Title: NTNG1 (Netrin-G1), Homo sapiens

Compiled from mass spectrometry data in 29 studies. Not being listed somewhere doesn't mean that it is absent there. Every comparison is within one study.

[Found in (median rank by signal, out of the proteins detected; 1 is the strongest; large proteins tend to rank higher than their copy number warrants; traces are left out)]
aqueous humor: rank 540 of 1500 (2 studies, 470 to 600)
vitreous humor: rank 370 of 640 (1 study)
cerebrospinal fluid: rank 540 of 1200 (9 studies, middle half 460 to 580)
white matter: rank 2600 of 6900 (1 study)
A673 cells: rank 2800 of 6300 (1 study)
cerebral cortex: rank 3400 of 6100 (2 studies, 2600 to 4300)
Ewing sarcoma cells: rank 3800 of 7300 (1 study)
proximal tubular epithelial cells: rank 4000 of 6400 (1 study)
COR-L24 cells: rank 5400 of 8500 (1 study)
iPSC-derived dopaminergic neurons: rank 5800 of 8800 (1 study)

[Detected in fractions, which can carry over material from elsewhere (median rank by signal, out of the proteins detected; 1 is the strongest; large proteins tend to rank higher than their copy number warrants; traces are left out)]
NLF cells, plasma membrane: rank 770 of 4300 (1 study)

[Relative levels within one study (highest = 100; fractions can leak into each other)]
thyroid cancer cells 100, bone cancer cell lines 61, soft tissue cancer cell lines 6, haematopoietic and lymphoid cancer cell lines 2

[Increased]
PLD3 knockout vs wild type — human HMC3 microglia cells — 2.9x (n=3)
erdafitinib-resistant vs parental — human JMSU1 bladder cancer cells — 2.1x (n=3)

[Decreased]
LPS (24 h) vs untreated — differentiated polarized monolayers of human ARPE-19 cells — 1.3x (n=3)
iPSC 201B7 vs parental dermal fibroblasts — human induced pluripotent stem cells 201B7 vs human dermal fibroblasts HDF1388 in culture — quantified only in Fibroblasts (n=3)
TGF-β1 (48 h) vs untreated — culture medium of human kidney PDGFRβ+ mesenchymal cells — 1.4x (n=3)
TGF-β1 (72 h) vs untreated — culture medium of human kidney PDGFRβ+ mesenchymal cells — 1.5x (n=3)
TGF-β1 (96 h) vs untreated — culture medium of human kidney PDGFRβ+ mesenchymal cells — 1.7x (n=3)
IFN-γ (24 h) vs untreated control at 24 h — human U-2 OS osteosarcoma cells — 11x (n=3)

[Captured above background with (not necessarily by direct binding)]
patient IgG4 pull-down vs healthy control IgG4 pull-down — immunoprecipitates from the membrane fraction of human glomerular extract — 8.8x (n=3)

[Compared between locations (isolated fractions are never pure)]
extracellular vesicles vs input CSF — Homo sapiens cerebrospinal fluid — 2.4x lower (n=2, technical repeats)